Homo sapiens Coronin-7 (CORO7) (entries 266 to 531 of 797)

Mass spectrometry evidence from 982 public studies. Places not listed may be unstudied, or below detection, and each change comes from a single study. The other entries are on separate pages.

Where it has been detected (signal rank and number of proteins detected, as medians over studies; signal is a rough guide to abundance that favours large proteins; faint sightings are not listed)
aortic endothelial cells [#1800 of 6100 (2 studies, 1500 to 2200)]
KM12C cells [#1900 of 6800 (1 study)]
HUVEC [#1900 of 6300 (6 studies, 1300 to 2600)]
carotid atherosclerotic plaque [#1600 of 4400 (1 study)]
coronary artery endothelial cells [#1500 of 3900 (4 studies, 1100 to 1700)]
brain endothelial cells [#2200 of 8500 (1 study)]
urothelial cells [#2100 of 7500 (1 study)]
foreskin fibroblasts [#2000 of 7200 (1 study)]
cerebral organoids [#1900 of 6100 (7 studies, 1200 to 2800)]
aortic valve [#1500 of 3800 (1 study)]
D283 Med cells [#2400 of 9600 (1 study)]
ovarian carcinoma [#1600 of 4400 (1 study)]
HEK293 Flp-In cells [#2200 of 8400 (1 study)]
UMRC-2 cells [#1200 of 2400 (1 study)]
blood outgrowth endothelial cells [#2200 of 8300 (1 study)]
surgical drain fluid [#1000 of 1700 (1 study)]
nasal mucosa [#1500 of 4000 (1 study)]
H9 embryonic stem cells [#1600 of 4600 (1 study)]
ileum [#1400 of 3500 (1 study)]
brain [#1600 of 4500 (4 studies, 1300 to 2400)]
PSN1 cells [#2300 of 8900 (1 study)]
trophoblast stem cells [#1800 of 5200 (2 studies, 1300 to 2300)]
BE(2)-C cells [#1800 of 5400 (2 studies, 1300 to 2300)]
iPSC-derived cardiomyocytes [#2300 of 8800 (2 studies, 2000 to 2600)]
luminal progenitor cells [#1900 of 5800 (1 study)]
tonsil [#1500 of 3600 (2 studies)]
appendix [#1100 of 2000 (1 study)]
iPSC-derived neural stem cells (Homo sapiens with Dengue virus) [#960 of 1500 (1 study)]
iPSC-derived neural stem cells [#960 of 1500 (1 study)]
urothelial cells (Homo sapiens with BK polyomavirus) [#2200 of 7500 (1 study)]
KM12L4a cells [#1900 of 5600 (1 study)]
lung [#1400 of 3200 (8 studies, middle half 1100 to 2000)]
glioblastoma tumor [#1400 of 3100 (1 study)]
metastatic pancreatic ductal adenocarcinoma tumor [#2100 of 7000 (1 study)]
medulloblastoma tumor [#2300 of 8300 (1 study)]
MDA-MB-231 cells [#1900 of 5600 (22 studies, middle half 1700 to 2200)]
iPSC-derived midbrain dopaminergic neurons [#2100 of 6800 (2 studies, 1700 to 2400)]
AsPC-1 cells [#1800 of 5300 (2 studies, 1600 to 2100)]
dermal microvascular endothelial cells [#2000 of 6500 (1 study)]
CHME3 cells [#1600 of 3800 (1 study)]
GP2d cells [#2000 of 6200 (1 study)]
pancreatic stellate cells [#1600 of 4200 (1 study)]
SU-DIPGXIII cells [#1300 of 2600 (1 study)]
hippocampus [#1600 of 4200 (3 studies, 1400 to 2100)]
low-grade serous ovarian cancer cells [#1500 of 3400 (1 study)]
HEK293T cells [#1900 of 5500 (40 studies, middle half 1600 to 2600)]
SaOS-2 cells [#2100 of 7000 (1 study)]
MAST109 cells [#2400 of 8700 (1 study)]
HSMM-C3 cells [#1700 of 4100 (1 study)]
tear fluid [#1400 of 3000 (3 studies, 1100 to 2000)]
iPSC-derived cortical neurons [#1900 of 5500 (2 studies)]
honeycomb cyst airway [#1500 of 3500 (1 study)]
kidney tubulointerstitium [#2100 of 6800 (1 study)]
bone marrow reticulocytes [#1100 of 1700 (1 study)]
Mast97 cells [#2400 of 8700 (1 study)]
JeKo-1 cells [#1900 of 5500 (1 study)]
mesenchymal stem cells [#2200 of 6900 (2 studies, 1900 to 2500)]
Huh1 cells [#2000 of 5900 (2 studies, 1200 to 2800)]
placenta [#1300 of 2500 (1 study)]
HaCaT cells [#2400 of 8400 (3 studies, 2100 to 3500)]
KCNR cells [#2500 of 8700 (1 study)]
brainstem organoids [#1400 of 3000 (1 study)]
Hs 766T cells [#1400 of 2700 (1 study)]
glomerulus [#1100 of 1900 (1 study)]
nasal epithelium ALI culture [#1700 of 4300 (1 study)]
Merkel cell carcinoma xenograft tumor (Homo sapiens with Mus musculus) [#2800 of 11000 (1 study)]
SKOV3-IP1 cells [#2100 of 6300 (1 study)]
iPSC-derived neural stem cells (Homo sapiens with Zika virus) [#1000 of 1500 (1 study)]
MelJuSo cells [#2200 of 6700 (1 study)]
carotid artery [#1200 of 2200 (1 study)]
LGG275 astrocytoma cells [#2000 of 5300 (1 study)]
RKO cells [#2100 of 5900 (7 studies, 530 to 2600)]
HFFF-TERT fibroblasts (Homo sapiens with Vaccinia virus) [#2200 of 6900 (2 studies, 2200 to 2300)]
HaCaT cells (Homo sapiens with Human alphaherpesvirus 1) [#2100 of 5800 (1 study)]
iPSC-derived astrocytes [#2200 of 6900 (3 studies, 2100 to 4700)]
SEM cells [#2500 of 8100 (1 study)]
trophectoderm-like cells [#2500 of 8600 (1 study)]
colon cancer cells [#2100 of 6100 (1 study)]
143B cells [#1800 of 4500 (1 study)]
kidney [#1800 of 4200 (4 studies, 780 to 2700)]
NCI-H292 cells [#2100 of 6000 (1 study)]
iPSC-derived midbrain progenitor cells [#2200 of 6700 (1 study)]
thrombus [#1200 of 1800 (2 studies, 760 to 1500)]
rectal cancer [#1700 of 4000 (1 study)]
HFFF-TERT fibroblasts [#2300 of 6900 (2 studies)]
SK-N-BE(2)-C cells [#1900 of 4700 (1 study)]
iPSC-derived endothelial cells [#2300 of 6700 (1 study)]
SK-MEL-28 cells [#2900 of 11000 (1 study)]
differentiated neurons [#1600 of 3200 (1 study)]
placental villi [#1600 of 3200 (1 study)]
perirhinal cortex [#1900 of 4900 (1 study)]
SUM159PT cells [#2100 of 5600 (5 studies, 1300 to 2400)]
NCI-H2030 cells [#2100 of 5600 (2 studies, 1800 to 2400)]
embryonic stem cells [#2300 of 7100 (4 studies, 1600 to 2800)]
MEL202 R625G-DEG cells [#2500 of 7900 (1 study)]
nasal epithelium ALI culture (Homo sapiens with Severe acute respiratory syndrome coronavirus 2) [#1800 of 4300 (1 study)]
SNU-C5 cells (Homo sapiens with Escherichia coli) [#2700 of 9100 (1 study)]
placental villi (Homo sapiens with Zika virus) [#1600 of 3200 (1 study)]
NCI-H1568 cells [#2400 of 7200 (1 study)]
LX-2 cells [#2400 of 7300 (2 studies, 1400 to 3400)]
lung alveoli [#1200 of 1700 (1 study)]
VCaP cells [#2400 of 7100 (1 study)]
thyroid gland [#1800 of 4100 (2 studies, 1600 to 2000)]
left atrium [#2100 of 5300 (1 study)]
temporal cortex [#2100 of 5300 (1 study)]
RCC4 cells [#2300 of 6300 (1 study)]
KGN cells [#1800 of 4100 (3 studies, 1800 to 2000)]
occipital artery [#1900 of 4200 (1 study)]
parietal cortex [#1800 of 3700 (1 study)]
hematopoietic stem cells [#1700 of 3500 (1 study)]
SW620 cells [#2400 of 6700 (4 studies, 2000 to 3900)]
MEG-01 cells [#2500 of 7300 (2 studies)]
WM239A cells [#2500 of 7200 (1 study)]
dentate gyrus [#2000 of 4900 (1 study)]
air-liquid interface bronchial epithelial cultures (Homo sapiens with Rhinovirus C) [#1300 of 1900 (1 study)]
SK-MEL-239 cells [#2000 of 4700 (1 study)]
SNU-387 cells [#2300 of 6300 (2 studies, 2200 to 2400)]
cardiac organoids [#2100 of 5200 (2 studies, 1700 to 2500)]
esophagus [#2200 of 5900 (2 studies, 1900 to 2600)]
pancreatic stroma [#1300 of 2000 (1 study)]
right atrium [#2100 of 5300 (1 study)]
IMR-32 cells [#1700 of 3200 (1 study)]
NUGC cells [#1400 of 2200 (1 study)]
SK-N-BE(2) cells (Homo sapiens with Human alphaherpesvirus 3) [#2200 of 5600 (1 study)]
MDA-MB-468 cells [#2400 of 6700 (3 studies, 2400 to 3300)]
neuroepithelial stem cells [#1700 of 3200 (1 study)]
HMEC-1 cells [#1700 of 3300 (1 study)]
bone marrow plasma cells [#1900 of 3900 (1 study)]
Hs 578T cells [#2200 of 5600 (2 studies, 2100 to 2400)]
uterine fluid [#1500 of 2400 (1 study)]
stem cell-derived islets [#2000 of 4700 (1 study)]
liver [#2100 of 4800 (17 studies, middle half 1900 to 2900)]
entorhinal cortex [#2100 of 4800 (1 study)]
paraganglioma [#1800 of 3500 (1 study)]
H1299 cells [#2600 of 7300 (3 studies, 1600 to 4100)]
SNU-C5 cells [#2700 of 8000 (1 study)]
BT-474 cells [#2400 of 6100 (3 studies, 1900 to 3600)]
OE19 cells [#1700 of 3200 (1 study)]
HT-29 cells [#2700 of 8000 (4 studies, 620 to 4400)]
head and neck squamous cell carcinoma tumor [#2900 of 9200 (1 study)]
H441 cells [#2700 of 7700 (2 studies, 2400 to 2900)]
endometrium [#1900 of 4000 (1 study)]
pancreatic cancer cell lines [#1800 of 3500 (1 study)]
LUHMES cells [#2100 of 4700 (2 studies, 1200 to 3000)]
prostate cancer organoids [#2600 of 7100 (1 study)]
telencephalic organoids [#2400 of 5900 (1 study)]
GAMG cells [#2600 of 7000 (2 studies)]
BT12 cells [#1500 of 2400 (1 study)]
SW1990 cells [#2600 of 7000 (1 study)]
small airway [#1600 of 2600 (1 study)]
SK-N-SH cells [#1800 of 3300 (1 study)]
SK-N-SH cells (Homo sapiens with West Nile virus) [#1800 of 3200 (1 study)]
skin [#2000 of 4100 (6 studies, 1300 to 3200)]
olfactory mucosa [#1800 of 3300 (1 study)]
ERα-CALUX cells [#2100 of 4700 (1 study)]
U251 cells [#2500 of 6600 (2 studies, 2200 to 2900)]
HFFF-TERT fibroblasts (Homo sapiens with Human betaherpesvirus 5) [#2600 of 7000 (2 studies, 1700 to 3500)]
fibroblasts (Homo sapiens with Murine respirovirus) [#2700 of 7300 (1 study)]
hepatic stellate cells [#2500 of 6400 (1 study)]
HMC3 cells [#2900 of 8200 (1 study)]
BT-549 cells [#2700 of 7000 (3 studies, 2300 to 3100)]
brain organoids (Homo sapiens with Oropouche virus) [#2300 of 5200 (1 study)]
induced pluripotent stem cells [#2800 of 7800 (11 studies, middle half 2200 to 3500)]
HEL92.1.7 cells [#2500 of 5800 (1 study)]
frontal lobe [#1800 of 3000 (1 study)]
craniopharyngioma [#2300 of 5300 (1 study)]
SK-N-SH cells (Homo sapiens with Japanese encephalitis virus) [#1800 of 3200 (1 study)]
ascending colon [#1500 of 2300 (1 study)]
melanoma tumor [#1700 of 2700 (1 study)]
SCC13 cells [#2100 of 4400 (1 study)]
Ewing sarcoma xenograft tumors (Homo sapiens with Mus musculus) [#2400 of 5600 (1 study)]
granulosa cells [#2300 of 5200 (2 studies, 1700 to 3000)]
KYSE-270 cells [#3000 of 8300 (1 study)]
high-grade glioma [#2200 of 4600 (1 study)]
SU.86.86 cells [#2900 of 7900 (1 study)]
patient-derived glioblastoma cells [#2100 of 4100 (1 study)]
ARPE-19 cells [#2700 of 6600 (2 studies, 2300 to 3000)]
NBL-S cells [#2100 of 3900 (1 study)]
low-grade serous ovarian carcinoma cell lines [#2400 of 5500 (1 study)]
olfactory bulb [#1700 of 2700 (1 study)]
LPS141 cells [#2700 of 6600 (1 study)]
fibroblasts (Homo sapiens with Human betaherpesvirus 5) [#2800 of 6900 (1 study)]
temporal lobe [#2100 of 3800 (1 study)]
hESC-derived organoids [#2800 of 7200 (1 study)]
OCI cells [#1700 of 2600 (1 study)]
Caco-2 cells [#2400 of 5200 (3 studies, 1600 to 3900)]
A549 cells (Homo sapiens with Severe acute respiratory syndrome coronavirus 2) [#2300 of 4500 (3 studies, 2000 to 2700)]
A375 cells [#2600 of 6100 (11 studies, middle half 1700 to 2900)]
skull bone marrow [#2200 of 4300 (1 study)]
Ishikawa cells [#2800 of 6800 (1 study)]
mesangial cells [#2800 of 6800 (1 study)]
kidney organoids [#2100 of 3800 (2 studies, 1800 to 2400)]
2102Ep cells [#1900 of 3200 (1 study)]
OV81.2 cells [#2900 of 7200 (1 study)]
SNU-423 cells [#2800 of 6600 (1 study)]
left ventricle [#2600 of 5600 (4 studies, 2000 to 5000)]
monocyte-derived mature dendritic cells [#2100 of 3800 (1 study)]
urothelial tumor cells [#2100 of 3700 (1 study)]
KURAMOCHI cells [#2500 of 5100 (1 study)]
mature monocyte-derived dendritic cells (Homo sapiens with human herpesvirus 1) [#2100 of 3800 (1 study)]
thoracic aorta [#2900 of 6800 (1 study)]
ACH-3P cells [#1800 of 2600 (1 study)]
urothelial tumoroids [#2200 of 3800 (1 study)]
PC-3 cells [#3000 of 7600 (3 studies, 3000 to 4400)]
OMM2.5 cells [#2000 of 3400 (1 study)]
frontal cortex [#2200 of 3900 (4 studies, 1500 to 4100)]
Flp-In T-REx 293 cells [#3200 of 8300 (1 study)]
OE33 cells [#2600 of 5500 (1 study)]
dermal fibroblasts [#2600 of 5700 (7 studies, 1800 to 3800)]
A549-ACE2 cells (Homo sapiens with Severe acute respiratory syndrome coronavirus 2) [#2600 of 5400 (2 studies, 1900 to 3300)]
HepAD38 cells [#2300 of 4400 (1 study)]
NLF cells [#2100 of 3600 (1 study)]
A549-ACE2 cells [#2600 of 5400 (2 studies, 1800 to 3400)]
bone marrow mesenchymal stromal cells [#2700 of 5800 (1 study)]
1321N1 cells [#3700 of 11000 (1 study)]
oral squamous cell carcinoma [#2400 of 4600 (1 study)]
gastric cancer cell lines [#3100 of 7500 (1 study)]
BT-20 cells [#2800 of 6000 (2 studies, 2600 to 2900)]
middle temporal gyrus [#2100 of 3200 (1 study)]
sensorimotor cortex [#2000 of 3200 (1 study)]
H4 cells [#2600 of 5100 (1 study)]
skin fibroblasts [#3000 of 6800 (2 studies, 2900 to 3100)]
SW480 cells [#3100 of 7400 (6 studies, 1700 to 4300)]
white matter [#2000 of 3100 (2 studies, 1600 to 2400)]
A673 cells [#2800 of 5900 (2 studies, 2500 to 3100)]
A2780 cells [#3100 of 7300 (3 studies, 2900 to 3600)]
SK-MEL-147 cells [#3200 of 8000 (1 study)]
HCT116 cells [#3000 of 6700 (9 studies, middle half 2400 to 4000)]
imBMEP-A cells [#2200 of 3500 (1 study)]
sperm [#2600 of 5000 (4 studies, 1400 to 3100)]
HCCLM3 cells [#2800 of 5800 (1 study)]
IGROV1 cells [#2600 of 5200 (1 study)]
iPSC-derived retinal pigment epithelium [#3200 of 7600 (1 study)]
neural progenitor cells [#3100 of 7300 (3 studies, 2500 to 3600)]
keratinocytes [#2400 of 4100 (4 studies, 2000 to 2900)]
A431/CCKBR cells [#2200 of 3500 (1 study)]
skeletal muscle fibers [#2100 of 3200 (1 study)]
astrocytes [#2800 of 5600 (1 study)]
BeWo b30 cells [#2400 of 4000 (1 study)]
Hep3B2.1-7 cells [#3000 of 6600 (1 study)]
prostate cancer cells [#3700 of 9600 (1 study)]
limbal epithelial stem cells [#2400 of 4100 (1 study)]
epidermis of skin equivalent [#2300 of 3700 (1 study)]
T47D cells [#2700 of 5200 (4 studies, 2600 to 3300)]
SK-MEL-2 cells [#3100 of 6600 (1 study)]
brainstem [#2400 of 4000 (1 study)]
heart left ventricle [#3100 of 6800 (2 studies, 2100 to 4200)]
SK-HEP-1 cells [#2300 of 3600 (1 study)]
fibroblasts [#3300 of 7300 (3 studies, 2800 to 4800)]
meninges [#2100 of 3100 (1 study)]
HT-1080 cells [#3500 of 8200 (3 studies, 2700 to 3700)]
SK-BR-3 cells [#2900 of 5600 (1 study)]
OECM-1 cells [#3100 of 6700 (1 study)]
bile duct [#2600 of 4600 (1 study)]
DLD-1 cells [#2500 of 4200 (8 studies, middle half 1800 to 2800)]
neural stem cells [#3500 of 8400 (2 studies, 3200 to 3800)]
pancreas [#3100 of 6200 (3 studies, 2700 to 3600)]
Huh7 xenograft tumor (Homo sapiens with Mus musculus) [#2600 of 4400 (1 study)]
bladder cancer cell lines [#2700 of 4900 (1 study)]
diffuse intrinsic pontine glioma cells [#2300 of 3300 (1 study)]
A549 cells [#3400 of 7300 (17 studies, middle half 2800 to 3900)]
Caco-2 cells (Homo sapiens with Severe acute respiratory syndrome coronavirus 2) [#3100 of 6300 (2 studies, 1100 to 5100)]
pheochromocytoma cells [#2400 of 3600 (1 study)]
exocrine pancreas [#3000 of 5800 (2 studies, 2700 to 3300)]
HepG2 cells [#3300 of 6700 (17 studies, middle half 2300 to 3800)]
A549-hACE2 cells (Homo sapiens with Severe acute respiratory syndrome coronavirus 2) [#3300 of 6700 (1 study)]